Caenorhabditis elegans vem-1 (Protein vem-1)

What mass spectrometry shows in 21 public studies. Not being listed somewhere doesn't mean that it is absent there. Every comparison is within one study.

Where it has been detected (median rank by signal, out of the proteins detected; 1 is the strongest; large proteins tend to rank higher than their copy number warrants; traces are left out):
L4 larva [no. 160 of 6000 (1 study)]
dauer larva [no. 1100 of 3100 (1 study)]
larva [no. 1400 of 3300 (1 study)]
whole body [no. 1800 of 5200 (6 studies, 1700 to 3700)]
whole worm [no. 960 of 1400 (1 study)]
whole organism [no. 1900 of 4100 (6 studies, 500 to 3200)]
intestine [no. 1400 of 2100 (1 study)]
whole animal [no. 2200 of 5200 (2 studies, 1800 to 2600)]
young adult [no. 2600 of 5200 (2 studies, 1700 to 3400)]

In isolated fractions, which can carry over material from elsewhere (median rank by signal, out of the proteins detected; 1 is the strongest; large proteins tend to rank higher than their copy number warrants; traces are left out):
L4 larva, mitochondria [no. 430 of 5900 (1 study)]

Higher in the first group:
adult day 10 vs adult day 1 — single whole adult Caenorhabditis elegans worms — 1.9× (n=10)
adult day 5 vs adult day 1 — single whole adult Caenorhabditis elegans worms — 1.6× (n=11)

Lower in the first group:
added Sip1 vs no added chaperone — insoluble fraction of lysate from non-synchronized hsp-17 deletion Caenorhabditis elegans heated at 37 °C — 2.1× (n=4)
ncl-1 RNAi vs control RNAi at adult day 12 — whole adult Caenorhabditis elegans worms fed E. coli HT115 — 1.5× (n=5)

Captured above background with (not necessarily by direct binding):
SUTU-7::TurboID pull-down vs SEC-61.B TurboID control — streptavidin pull-downs of biotinylated proteins from whole L4/young adult Caenorhabditis elegans MP3 strain — 2.1× (n=3)
SUTU-7::TurboID pull-down in maco-1 mutant vs SEC-61.B TurboID control — streptavidin pull-downs of biotinylated proteins from whole L4/young adult Caenorhabditis elegans MP3 strain — 2.2× (n=3)

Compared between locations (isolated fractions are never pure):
gonad vs intestine, single-worm tissue — Caenorhabditis elegans — quantified only in intestine, 1 worm (n=6)
gonad vs intestine, tissue pooled from five worms — Caenorhabditis elegans — 35× lower (n=4)
gonad vs intestine — Caenorhabditis elegans — quantified only in intestine (n=3)